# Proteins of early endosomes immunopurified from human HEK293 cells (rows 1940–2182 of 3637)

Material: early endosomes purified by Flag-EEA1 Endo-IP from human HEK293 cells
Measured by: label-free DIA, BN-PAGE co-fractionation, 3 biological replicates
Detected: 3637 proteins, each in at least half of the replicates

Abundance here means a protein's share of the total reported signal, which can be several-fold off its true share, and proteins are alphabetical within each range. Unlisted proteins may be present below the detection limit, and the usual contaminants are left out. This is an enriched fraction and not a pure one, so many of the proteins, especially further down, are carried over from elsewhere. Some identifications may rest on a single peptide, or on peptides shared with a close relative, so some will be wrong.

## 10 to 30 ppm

| gene | accession | name | usual location |
| --- | --- | --- | --- |
| AARS2 | Q5JTZ9 | Alanine--tRNA ligase, mitochondrial | mitochondrion |
| ABCB7 | O75027 | Iron-sulfur clusters transporter ABCB7, mitochondrial | mitochondrion |
| ABCB9 | Q9NP78 | ABC-type oligopeptide transporter ABCB9 | lysosome |
| ABI1 | Q8IZP0 | Abl interactor 1 | cytoplasm and nucleus |
| ACAD9 | Q9H845 | Complex I assembly factor ACAD9, mitochondrial | mitochondrion |
| ACADVL | P49748 | Very long-chain specific acyl-CoA dehydrogenase, mitochondrial | mitochondrion |
| ACAT2 | Q9BWD1 | Acetyl-CoA acetyltransferase, cytosolic | cytoplasm and cytosol |
| ACSL3 | O95573 | Fatty acid CoA ligase Acsl3 | mitochondrion and peroxisome |
| ACTR2 | P61160 | Actin-related protein 2 | cytoplasm and cytoskeleton |
| ACTR3/ACTR3B | P61158 | Actin-related protein 3 | cytoplasm and cytoskeleton |
| ACVR2A | P27037 | Activin receptor type-2A | cell membrane |
| AGK | Q53H12 | Acylglycerol kinase, mitochondrial | mitochondrion |
| AGPS | O00116 | Alkyldihydroxyacetonephosphate synthase, peroxisomal | peroxisome |
| AGRN | O00468 | Agrin | secreted and extracellular space |
| ALDH3A2 | P51648 | Aldehyde dehydrogenase family 3 member A2 | microsome membrane and endoplasmic reticulum |
| ALDH7A1 | P49419 | Alpha-aminoadipic semialdehyde dehydrogenase | cytoplasm and cytosol |
| ALDOC | P09972 | Fructose-bisphosphate aldolase C |  |
| ALPL | P05186 | Alkaline phosphatase, tissue-nonspecific isozyme | cell membrane and extracellular vesicle membrane |
| ANKRD13A | Q8IZ07 | Ankyrin repeat domain-containing protein 13A | cell membrane and late endosome |
| ANO5 | Q75V66 | Anoctamin-5 | endoplasmic reticulum and cell membrane |
| ANXA4 | P09525 | Annexin A4 | zymogen granule membrane |
| APOO | Q9BUR5 | MICOS complex subunit MIC26 | mitochondrion and secreted |
| ARHGDIA | P52565 | Rho GDP-dissociation inhibitor 1 | cytoplasm |
| ARPC1A | Q92747 | Actin-related protein 2/3 complex subunit 1A | cytoplasm and cytoskeleton |
| ATAD3A | Q9NVI7 | ATPase family AAA domain-containing protein 3A | mitochondrion |
| ATL2 | Q8NHH9 | Atlastin-2 | endoplasmic reticulum |
| ATP13A1 | Q9HD20 | Endoplasmic reticulum transmembrane helix translocase | endoplasmic reticulum |
| ATP5F1D | P30049 | ATP synthase F(1) complex subunit delta, mitochondrial | mitochondrion |
| ATP6V0D2 | Q8N8Y2 | V-type proton ATPase subunit d 2 |  |
| ATP6V1F | Q16864 | V-type proton ATPase subunit F | cytoplasmic vesicle and secretory vesicle |
| C1QBP | Q07021 | Complement component 1 Q subcomponent-binding protein, mitochondrial | mitochondrion and nucleus |
| C9JQL5 | C9JQL5 | Putative dispanin subfamily A member 2d | membrane |
| CACNA2D2 | Q9NY47 | Voltage-dependent calcium channel subunit alpha-2/delta-2 | membrane |
| CCDC47 | Q96A33 | PAT complex subunit CCDC47 | endoplasmic reticulum and rough endoplasmic reticulum membrane |
| CCNYL1 | Q8N7R7 | Cyclin-Y-like protein 1 | cell membrane |
| CHCHD2P9/CHCHD2 | Q5T1J5 | Putative coiled-coil-helix-coiled-coil-helix domain-containing protein CHCHD2P9, mitochondrial | mitochondrion |
| CHCHD3 | Q9NX63 | MICOS complex subunit MIC19 | mitochondrion and cytoplasm |
| CHMP1B | Q7LBR1 | Charged multivesicular body protein 1b | cytoplasm and cytosol |
| CHMP2B | Q9UQN3 | Charged multivesicular body protein 2b | cytoplasm and cytosol |
| CHMP5 | Q9NZZ3 | Charged multivesicular body protein 5 | cytoplasm and cytosol |
| CKMT1A | P12532 | Creatine kinase U-type, mitochondrial | mitochondrion |
| CLEC16A | Q2KHT3 | Protein CLEC16A | endosome membrane and lysosome |
| CLIC1 | O00299 | Chloride intracellular channel protein 1 | nucleus and cytoplasm |
| CLNS1A | P54105 | Methylosome subunit pICln | cytoplasm and cytosol |
| CNOT11 | Q9UKZ1 | CCR4-NOT transcription complex subunit 11 | cytoplasm and nucleus |
| COL23A1 | Q86Y22 | Collagen alpha-1(XXIII) chain | cell membrane |
| COLGALT1 | Q8NBJ5 | Procollagen galactosyltransferase 1 | endoplasmic reticulum |
| COPB2 | P35606 | Coatomer subunit beta' | cytoplasm and cytosol |
| CORO1C | Q9ULV4 | Coronin-1C | cell membrane and cell projection |
| CPM | P14384 | Carboxypeptidase M | cell membrane |
| CPOX | P36551 | Oxygen-dependent coproporphyrinogen-III oxidase, mitochondrial | mitochondrion |
| CSF1R/KIT | P07333 | Macrophage colony-stimulating factor 1 receptor | cell membrane |
| CSNK2A1 | P68400 | Casein kinase II subunit alpha | nucleus |
| CSTB | P04080 | Cystatin-B | cytoplasm and nucleus |
| CTNNA3 | Q9UI47 | Catenin alpha-3 | cytoplasm and cytoskeleton |
| CYB561 | P49447 | Transmembrane ascorbate-dependent reductase CYB561 | cytoplasmic vesicle and secretory vesicle |
| CYP51A1 | Q16850 | Lanosterol 14-alpha demethylase | endoplasmic reticulum and microsome membrane |
| DAAM1 | Q9Y4D1 | Disheveled-associated activator of morphogenesis 1 | cytoplasm and cytoskeleton |
| DAAM2 | Q86T65 | Disheveled-associated activator of morphogenesis 2 |  |
| DAB2IP | Q5VWQ8 | Disabled homolog 2-interacting protein | cytoplasm and cell membrane |
| DIABLO | Q9NR28 | Diablo IAP-binding mitochondrial protein | mitochondrion and cytoplasm |
| DNAJA1 | P31689 | DnaJ homolog subfamily A member 1 | membrane and cytoplasm |
| DPM1 | O60762 | Dolichol-phosphate mannosyltransferase subunit 1 | endoplasmic reticulum |
| DSG4 | Q86SJ6 | Desmoglein-4 | cell membrane and cell junction |
| EDA2R | Q9HAV5 | Tumor necrosis factor receptor superfamily member 27 | membrane |
| EFTUD2 | Q15029 | 116 kDa U5 small nuclear ribonucleoprotein component | nucleus |
| EI24 | O14681 | Etoposide-induced protein 2.4 homolog | nucleus and cytoplasm |
| EIF2S2 | P20042 | Eukaryotic translation initiation factor 2 subunit 2 | cytoplasm and cytosol |
| EIF2S3 | P41091 | Eukaryotic translation initiation factor 2 subunit 3 | cytoplasm and cytosol |
| EIF3H | O15372 | Eukaryotic translation initiation factor 3 subunit H | cytoplasm |
| EIF3M | Q7L2H7 | Eukaryotic translation initiation factor 3 subunit M | cytoplasm |
| EIF4A3/EIF4A1 | P38919 | Eukaryotic initiation factor 4A-III | nucleus and cytoplasm |
| EIF4E | P06730 | Eukaryotic translation initiation factor 4E | cytoplasm and p-body |
| EIF5A | P63241 | Eukaryotic translation initiation factor 5A-1 | cytoplasm and nucleus |
| ELMOD2 | Q8IZ81 | ELMO domain-containing protein 2 |  |
| ENTPD6 | O75354 | Ectonucleoside triphosphate diphosphohydrolase 6 | Golgi and secreted |
| EPRS1 | P07814 | Bifunctional glutamate/proline--tRNA ligase | cytoplasm and cytosol |
| F10 | P00742 | Coagulation factor X | secreted |
| FAM162A | Q96A26 | Protein FAM162A | mitochondrion |
| FAM177A1 | Q8N128 | Protein FAM177A1 |  |
| FBLN1 | P23142 | Fibulin-1 | secreted and extracellular space |
| FIS1 | Q9Y3D6 | Mitochondrial fission 1 protein | mitochondrion and peroxisome |
| FKBP2 | P26885 | Peptidyl-prolyl cis-trans isomerase FKBP2 | endoplasmic reticulum |
| FLNB | O75369 | Filamin-B | cytoplasm and cell cortex |
| FLRT3 | Q9NZU0 | Leucine-rich repeat transmembrane protein FLRT3 | cell membrane and presynaptic cell membrane |
| FMNL2 | Q96PY5 | Formin-like protein 2 | cytoplasm |
| FNDC10 | F2Z333 | Fibronectin type III domain-containing protein 10 | membrane |
| FREM2 | Q5SZK8 | FRAS1-related extracellular matrix protein 2 | cell membrane |
| FSTL1 | Q12841 | Follistatin-related protein 1 | secreted |
| GARS1 | P41250 | Glycine--tRNA ligase | cytoplasm and cell projection |
| GART | P22102 | Trifunctional purine biosynthetic protein adenosine-3 |  |
| GFM1 | Q96RP9 | Elongation factor G, mitochondrial | mitochondrion |
| GGCT | O75223 | Gamma-glutamylcyclotransferase |  |
| GHITM | Q9H3K2 | Growth hormone-inducible transmembrane protein | mitochondrion |
| GIPC1 | O14908 | PDZ domain-containing protein GIPC1 | cytoplasm and membrane |
| GJA3 | Q9Y6H8 | Gap junction alpha-3 protein | cell membrane and cell junction |
| GLMP | Q8WWB7 | Glycosylated lysosomal membrane protein | lysosome |
| GLS | O94925 | Glutaminase kidney isoform, mitochondrial | mitochondrion and cytoplasm |
| GOLM2 | Q6P4E1 | Protein GOLM2 | membrane |
| GORASP2 | Q9H8Y8 | Golgi reassembly-stacking protein 2 | Golgi and endoplasmic reticulum |
| GSDMA | Q96QA5 | Gasdermin-A | cytoplasm and perinuclear region |
| GSR | P00390 | Glutathione reductase, mitochondrial | mitochondrion and cytoplasm |
| GSTO1 | P78417 | Glutathione S-transferase omega-1 | cytoplasm and cytosol |
| H1-5 | P16401 | Histone H1.5 | nucleus and chromosome |
| HACD3 | Q9P035 | Very-long-chain (3R)-3-hydroxyacyl-CoA dehydratase 3 | endoplasmic reticulum |
| HDAC1/HDAC2 | Q13547 | Histone deacetylase 1 | nucleus |
| HIBCH | Q6NVY1 | 3-hydroxyisobutyryl-CoA hydrolase, mitochondrial | mitochondrion |
| HNRNPH1 | P31943 | Heterogeneous nuclear ribonucleoprotein H | nucleus and nucleoplasm |
| HSPA4 | P34932 | Heat shock 70 kDa protein 4 | cytoplasm |
| HSPH1 | Q92598 | Heat shock protein 105 kDa | cytoplasm |
| IDH3A | P50213 | Isocitrate dehydrogenase [NAD] subunit alpha, mitochondrial | mitochondrion |
| IDH3B | O43837 | Isocitrate dehydrogenase [NAD] subunit beta, mitochondrial | mitochondrion |
| IDH3G | P51553 | Isocitrate dehydrogenase [NAD] subunit gamma, mitochondrial | mitochondrion |
| IFI30 | P13284 | Gamma-interferon-inducible lysosomal thiol reductase | secreted and lysosome |
| ILF2 | Q12905 | Interleukin enhancer-binding factor 2 | nucleus and nucleolus |
| IREB2 | P48200 | Iron-responsive element-binding protein 2 | cytoplasm |
| ITGA8 | P53708 | Integrin alpha-8 | membrane and cell membrane |
| IVD | P26440 | Isovaleryl-CoA dehydrogenase, mitochondrial | mitochondrion |
| JAK1 | P23458 | Tyrosine-protein kinase JAK1 | endomembrane system |
| KCNJ18/KCNJ12 | B7U540 | Inward rectifier potassium channel 18 | cell membrane and endoplasmic reticulum |
| KLRG2 | A4D1S0 | Killer cell lectin-like receptor subfamily G member 2 | membrane |
| LCLAT1 | Q6UWP7 | Lysocardiolipin acyltransferase 1 | endoplasmic reticulum |
| LCP1/PLS3 | P13796 | Plastin-2 | cytoplasm and cytoskeleton |
| LDAH | Q9H6V9 | Lipid droplet-associated hydrolase | lipid droplet and endoplasmic reticulum |
| LGALS3 | P17931 | Galectin-3 | cytoplasm and nucleus |
| LMAN2L | Q9H0V9 | VIP36-like protein | endoplasmic reticulum and Golgi |
| LMNA | P02545 | Prelamin-A/C | nucleus and nucleoplasm |
| LOX | P28300 | Protein-lysine 6-oxidase | secreted and extracellular space |
| LRATD2 | Q96KN1 | Protein LRATD2 |  |
| LRFN1 | Q9P244 | Leucine-rich repeat and fibronectin type III domain-containing protein 1 | membrane and synapse |
| LRP3 | O75074 | Low-density lipoprotein receptor-related protein 3 | membrane and coated pit |
| LRRC15 | Q8TF66 | Leucine-rich repeat-containing protein 15 | cell membrane |
| LRRC8B | Q6P9F7 | Volume-regulated anion channel subunit LRRC8B | cell membrane and endoplasmic reticulum |
| LSAMP | Q13449 | Limbic system-associated membrane protein | cell membrane |
| MAVS | Q7Z434 | Mitochondrial antiviral-signaling protein | mitochondrion and peroxisome |
| MBOAT7 | Q96N66 | Membrane-bound acylglycerophosphatidylinositol O-acyltransferase MBOAT7 | endoplasmic reticulum |
| MICB | Q29980 | MHC class I polypeptide-related sequence B | cell membrane |
| MINDY2 | Q8NBR6 | Ubiquitin carboxyl-terminal hydrolase MINDY-2 |  |
| MOSPD2 | Q8NHP6 | Motile sperm domain-containing protein 2 | endoplasmic reticulum |
| MRRF | Q96E11 | Ribosome-recycling factor, mitochondrial | mitochondrion |
| MTCH2 | Q9Y6C9 | Mitochondrial carrier homolog 2 | mitochondrion |
| MTHFD1 | P11586 | C-1-tetrahydrofolate synthase, cytoplasmic | cytoplasm |
| NAP1L1/NAP1L4 | P55209 | Nucleosome assembly protein 1-like 1 | nucleus and melanosome |
| NBEAL1 | Q6ZS30 | Neurobeachin-like protein 1 |  |
| NCKAP1L/NCKAP1 | P55160 | Nck-associated protein 1-like | cell membrane and cytoplasm |
| NDUFB11 | Q9NX14 | NADH dehydrogenase [ubiquinone] 1 beta subcomplex subunit 11, mitochondrial | mitochondrion |
| NDUFS3 | O75489 | NADH dehydrogenase [ubiquinone] iron-sulfur protein 3, mitochondrial | mitochondrion |
| NEDD4/NEDD4L | P46934 | E3 ubiquitin-protein ligase NEDD4 | cytoplasm and nucleus |
| NEGR1 | Q7Z3B1 | Neuronal growth regulator 1 | cell membrane |
| NELL2 | Q99435 | Protein kinase C-binding protein NELL2 | secreted |
| NFATC2IP | Q8NCF5 | NFATC2-interacting protein | nucleus and cytoplasm |
| NID1 | P14543 | Nidogen-1 | secreted and extracellular space |
| NPDC1 | Q9NQX5 | Neural proliferation differentiation and control protein 1 | membrane |
| NR2C2 | P49116 | Nuclear receptor subfamily 2 group C member 2 | nucleus |
| OCIAD1 | Q9NX40 | OCIA domain-containing protein 1 | endosome |
| OSBP | P22059 | Oxysterol-binding protein 1 | cytoplasm and cytosol |
| PABPC4 | Q13310 | Polyadenylate-binding protein 4 | cytoplasm |
| PADI3 | Q9ULW8 | Protein-arginine deiminase type-3 | cytoplasm |
| PAG1 | Q9NWQ8 | Phosphoprotein associated with glycosphingolipid-enriched microdomains 1 | cell membrane |
| PANX1 | Q96RD7 | Pannexin-1 | cell membrane and endoplasmic reticulum |
| PCBP1 | Q15365 | Poly(rC)-binding protein 1 | nucleus and cytoplasm |
| PCDH9 | Q9HC56 | Protocadherin-9 | cell membrane |
| PHACTR4 | Q8IZ21 | Phosphatase and actin regulator 4 | cytoplasm and cell projection |
| PLEKHO1 | Q53GL0 | Pleckstrin homology domain-containing family O member 1 | cell membrane and nucleus |
| PMAIP1 | Q13794 | Phorbol-12-myristate-13-acetate-induced protein 1 | mitochondrion |
| POR | P16435 | NADPH--cytochrome P450 reductase | endoplasmic reticulum |
| PPDPF | Q9H3Y8 | Pancreatic progenitor cell differentiation and proliferation factor |  |
| PPIC | P45877 | Peptidyl-prolyl cis-trans isomerase C | cytoplasm |
| PPP1CA | P62136 | Serine/threonine-protein phosphatase PP1-alpha catalytic subunit | cytoplasm and nucleus |
| PPP2R1A | P30153 | Serine/threonine-protein phosphatase 2A 65 kDa regulatory subunit A alpha isoform | cytoplasm and nucleus |
| PRAF2 | O60831 | PRA1 family protein 2 | endosome membrane |
| PRDX5 | P30044 | Peroxiredoxin-5, mitochondrial | mitochondrion and cytoplasm |
| PRPF8 | Q6P2Q9 | Pre-mRNA-processing-splicing factor 8 | nucleus |
| PSMB2 | P49721 | Proteasome subunit beta type-2 | cytoplasm and nucleus |
| PSMB7 | Q99436 | Proteasome subunit beta type-7 | cytoplasm and nucleus |
| PSRC1 | Q6PGN9 | Proline/serine-rich coiled-coil protein 1 | cytoplasm and cytoskeleton |
| PTP4A2/PTP4A1 | Q12974 | Protein tyrosine phosphatase type IVA 2 | cell membrane and early endosome |
| RAB31 | Q13636 | Ras-related protein Rab-31 | Golgi and early endosome |
| RBSN | Q9H1K0 | Rabenosyn-5 | cell membrane and early endosome membrane |
| REEP6 | Q96HR9 | Receptor expression-enhancing protein 6 | endoplasmic reticulum and cytoplasmic vesicle |
| RELL1 | Q8IUW5 | RELT-like protein 1 | cell membrane |
| REPS1 | Q96D71 | RalBP1-associated Eps domain-containing protein 1 | membrane and clathrin-coated pit |
| RPL10A | P62906 | Large ribosomal subunit protein uL1 | cytoplasm |
| RPL18 | Q07020 | Large ribosomal subunit protein eL18 | cytoplasm and cytosol |
| RPL27 | P61353 | Large ribosomal subunit protein eL27 | cytoplasm and cytosol |
| RPL28 | P46779 | Large ribosomal subunit protein eL28 | cytoplasm |
| RPL7 | P18124 | Large ribosomal subunit protein uL30 | cytoplasm |
| RPLP0 | F8VWV4 | Large ribosomal subunit protein uL10 |  |
| RPS15 | P62841 | Small ribosomal subunit protein uS19 | cytoplasm |
| RPS6KA2 | Q15349 | Ribosomal protein S6 kinase alpha-2 | nucleus and cytoplasm |
| RSPRY1 | Q96DX4 | RING finger and SPRY domain-containing protein 1 | secreted |
| SCD | O00767 | Stearoyl-CoA desaturase | endoplasmic reticulum |
| SCFD1 | Q8WVM8 | Sec1 family domain-containing protein 1 | cytoplasm and endoplasmic reticulum |
| SEC61B | P60468 | Protein transport protein Sec61 subunit beta | endoplasmic reticulum |
| SEC63 | Q9UGP8 | Translocation protein SEC63 homolog | endoplasmic reticulum |
| SELENBP1 | Q13228 | Methanethiol oxidase | nucleus and cytoplasm |
| SEMA4F | O95754 | Semaphorin-4F | cell membrane and postsynaptic density |
| SFXN3 | Q9BWM7 | Sideroflexin-3 | mitochondrion |
| SGMS1 | Q86VZ5 | Phosphatidylcholine:ceramide cholinephosphotransferase 1 | Golgi |
| SH3BP4 | Q9P0V3 | SH3 domain-binding protein 4 | membrane and clathrin-coated pit |
| SLC1A1 | P43005 | Excitatory amino acid transporter 3 | cell membrane and apical cell membrane |
| SLC25A10 | Q9UBX3 | Mitochondrial dicarboxylate carrier | mitochondrion |
| SLC25A18 | Q9H1K4 | Mitochondrial glutamate carrier 2 | mitochondrion |
| SLC25A20 | O43772 | Mitochondrial carnitine/acylcarnitine carrier protein | mitochondrion |
| SLC29A3 | Q9BZD2 | Equilibrative nucleoside transporter 3 | lysosome and late endosome membrane |
| SLC29A4 | Q7RTT9 | Equilibrative nucleoside transporter 4 | cell membrane and apical cell membrane |
| SLC33A1 | O00400 | Acetyl-coenzyme A transporter 1 | endoplasmic reticulum |
| SLC35F5 | Q8WV83 | Solute carrier family 35 member F5 | membrane |
| SLC44A5 | Q8NCS7 | Choline transporter-like protein 5 | cell membrane |
| SLC6A17 | Q9H1V8 | Sodium-dependent neutral amino acid transporter SLC6A17 | cytoplasmic vesicle and secretory vesicle |
| SLIRP | Q9GZT3 | SRA stem-loop-interacting RNA-binding protein, mitochondrial | mitochondrion and nucleus |
| SNRPA1 | P09661 | U2 small nuclear ribonucleoprotein A' | nucleus |
| SNRPD1 | P62314 | Small nuclear ribonucleoprotein Sm D1 | cytoplasm and cytosol |
| SNRPD2 | P62316 | Small nuclear ribonucleoprotein Sm D2 | cytoplasm and cytosol |
| SPAG9 | O60271 | C-Jun-amino-terminal kinase-interacting protein 4 | cytoplasm and perinuclear region |
| SPCS3 | P61009 | Signal peptidase complex subunit 3 | endoplasmic reticulum |
| SRC | P12931 | Proto-oncogene tyrosine-protein kinase Src | cell membrane and mitochondrion |
| SRPRB | Q9Y5M8 | Signal recognition particle receptor subunit beta | endoplasmic reticulum |
| STK11IP | Q8N1F8 | Serine/threonine-protein kinase 11-interacting protein | cytoplasm |
| STT3B | Q8TCJ2 | Dolichyl-diphosphooligosaccharide--protein glycosyltransferase subunit STT3B | endoplasmic reticulum |
| STUM | Q69YW2 | Protein stum homolog | membrane |
| TALDO1 | P37837 | Transaldolase | nucleus and cytoplasm |
| TARS2 | Q9BW92 | Threonine--tRNA ligase, mitochondrial | mitochondrion |
| TARS3/TARS1 | A2RTX5 | Threonine--tRNA ligase 2, cytoplasmic | cytoplasm and nucleus |
| TC2N | Q8N9U0 | Tandem C2 domains nuclear protein | nucleus |
| TIMM50 | Q3ZCQ8 | Mitochondrial import inner membrane translocase subunit TIM50 | mitochondrion and nucleus |
| TIMP2 | P16035 | Metalloproteinase inhibitor 2 | secreted |
| TMBIM1 | Q969X1 | Protein lifeguard 3 | membrane and lysosome |
| TMOD3 | Q9NYL9 | Tropomodulin-3 | cytoplasm and cytoskeleton |
| TNFRSF1A | P19438 | Tumor necrosis factor receptor superfamily member 1A | cell membrane and Golgi |
| TRMT10C | Q7L0Y3 | tRNA methyltransferase 10 homolog C | mitochondrion |
| TRPC4 | Q9UBN4 | Short transient receptor potential channel 4 | cell membrane |
| TSFM | P43897 | Elongation factor Ts, mitochondrial | mitochondrion |
| TTC7B | Q86TV6 | Tetratricopeptide repeat protein 7B | cytoplasm and cytosol |
| TXK | P42681 | Tyrosine-protein kinase TXK | cytoplasm and nucleus |
| TXLNA | P40222 | Alpha-taxilin |  |
| UBQLN2 | Q9UHD9 | Ubiquilin-2 | cytoplasm and nucleus |
| ULK3 | Q6PHR2 | Serine/threonine-protein kinase ULK3 | cytoplasm |
| USP7 | Q93009 | Ubiquitin carboxyl-terminal hydrolase 7 | nucleus and cytoplasm |
| WASHC2A/WASHC2C | Q641Q2 | WASH complex subunit 2A | early endosome membrane and cell membrane |
| WWP1 | Q9H0M0 | NEDD4-like E3 ubiquitin-protein ligase WWP1 | cytoplasm and cell membrane |
| XPR1 | Q9UBH6 | Solute carrier family 53 member 1 | cell membrane |
| YBX3/YBX1 | P16989 | Y-box-binding protein 3 | cytoplasm and nucleus |